Ndrg3 (Protein NDRG3), Rattus norvegicus

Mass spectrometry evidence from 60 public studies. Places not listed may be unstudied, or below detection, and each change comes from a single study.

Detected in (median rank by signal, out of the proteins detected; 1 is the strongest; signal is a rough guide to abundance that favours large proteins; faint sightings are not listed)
• cerebellum molecular layer | rank 420 of 5100 (1 study)
• cerebellar white matter | rank 480 of 4900 (1 study)
• medial amygdala | rank 570 of 4500 (1 study)
• lateral septum | rank 910 of 3800 (1 study)
• INS-1E cells | rank 1200 of 6300 (2 studies, 1000 to 1300)
• INS-1 cells | rank 1100 of 5000 (1 study)
• neocortex | rank 870 of 3300 (1 study)
• hippocampus | rank 1000 of 4200 (10 studies, middle half 920 to 1500)
• brain | rank 890 of 3200 (9 studies, middle half 710 to 1100)
• spinal cord | rank 1200 of 5500 (4 studies, 820 to 2900)
• cortical neurons | rank 960 of 3300 (2 studies, 830 to 1100)
• PC12 cells | rank 1100 of 3600 (3 studies, 960 to 2200)
• submandibular gland | rank 1300 of 4700 (1 study)
• frontal cortex | rank 1500 of 5800 (2 studies, 470 to 2600)
• spinal dorsal horn | rank 840 of 1700 (1 study)
• cultured neuronal cells | rank 1800 of 6300 (1 study)
• Sertoli cells | rank 1700 of 4400 (1 study)
• visual cortex | rank 1100 of 1900 (1 study)
• cerebral cortex | rank 1700 of 3900 (1 study)
• kidney | rank 2000 of 5100 (5 studies, 1400 to 4400)
• trigeminal ganglion | rank 1900 of 4800 (1 study)
• testis | rank 1500 of 2900 (3 studies, 1500 to 2700)
• spleen | rank 1500 of 2600 (1 study)
• lung | rank 2500 of 6400 (2 studies, 1900 to 3100)
• NR8383 cells | rank 2400 of 6000 (1 study)
• ovary | rank 1600 of 2400 (1 study)
• neurointermediate lobe of pituitary | rank 2800 of 7400 (2 studies, 2700 to 3000)
• liver | rank 2300 of 4700 (2 studies, 980 to 3700)
• INS-1 832/13 cells | rank 2000 of 3200 (1 study)
• kidney tubules | rank 2700 of 5900 (1 study)
• spermatocytes | rank 2500 of 4300 (1 study)
• heart primordium | rank 3300 of 7200 (1 study)
• spermatids | rank 2600 of 4200 (1 study)
• primitive heart tube | rank 3400 of 7100 (1 study)
• glomerulus | rank 3500 of 6200 (1 study)
• bone marrow mesenchymal stromal cells | rank 4100 of 7300 (1 study)

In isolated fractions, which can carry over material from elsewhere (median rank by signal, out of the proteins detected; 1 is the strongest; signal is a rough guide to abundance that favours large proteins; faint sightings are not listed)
• INS-1E cells, cytoplasm | rank 550 of 6800 (1 study)
• brain, synaptic vesicles | rank 450 of 3200 (1 study)
• cultured neurons, membranes | rank 540 of 2300 (1 study)
• hippocampus, synaptosomes | rank 560 of 2100 (1 study)
• INS-1E cells, nucleus | rank 2200 of 9300 (1 study)
• INS-1E cells, membranes | rank 2200 of 9300 (1 study)

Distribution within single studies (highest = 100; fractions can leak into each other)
• brain 100, kidney 16, testis 13, skeletal muscle 11, down to liver 3
• fractions of INS-1E cells: cytoplasm 100, whole 39, nucleus 16, membranes 13

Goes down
• angiotumoroid (tumor cells plus microvascular fragments) vs tumor cell spheroid [angiotumoroids of primary rat breast tumor cells co-cultured with adipose-derived microvascular fragments in low-attachment culture vs spheroids of primary rat breast tumor cells grown in low-attachment culture]: 2.2× (n=4)
• 7-day myotubes vs undifferentiated myoblasts [membrane-enriched fraction of rat L6 myoblast cell line differentiated into myotubes]: 1.4× (n=3)

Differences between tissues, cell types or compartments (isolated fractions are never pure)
• brain vs liver [Rattus norvegicus]: quantified only in brain (n=3)
• cytoplasm vs total lysate [Rattus norvegicus INS-1E cells]: 2× higher (n=3)
• membrane fraction vs total lysate [Rattus norvegicus INS-1E cells]: 3.5× lower (n=3)
• nucleus vs total lysate [Rattus norvegicus INS-1E cells]: 2.6× lower (n=3)
• kidney vs lung [Rattus norvegicus]: 2.6× higher (n=8, technical repeats)
• liver vs brain [Rattus norvegicus]: 32× lower (n=8, technical repeats)
• lung vs kidney [Rattus norvegicus]: quantified only in kidney (n=4)
• testis vs liver, both fresh frozen [Rattus norvegicus]: 2× lower (n=4)

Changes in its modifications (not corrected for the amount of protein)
• S331 phosphorylation (Q6AYR2): hyperosmotic stress vs untreated [differentiated rat L6 myotubes]: 1.6× higher (n=3)